cabz01076234.2 Uncharacterized protein in Danio rerio

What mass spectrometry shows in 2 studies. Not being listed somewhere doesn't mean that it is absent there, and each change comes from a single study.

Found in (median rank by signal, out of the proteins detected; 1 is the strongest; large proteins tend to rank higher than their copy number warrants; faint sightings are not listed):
liver	no. 1400 of 5200 (1 study)
ventricle	no. 2500 of 5000 (1 study)
atrium	no. 2900 of 5300 (1 study)